Title: A0A291NGY3 (IgH variable region), Felis catus

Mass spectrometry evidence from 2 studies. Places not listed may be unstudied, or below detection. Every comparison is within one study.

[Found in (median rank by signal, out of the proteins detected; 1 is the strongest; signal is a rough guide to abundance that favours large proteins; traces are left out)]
- blood serum; rank 100 of 1600 (1 study)
- renal medulla; rank 960 of 2400 (1 study)
- renal cortex; rank 1500 of 2600 (1 study)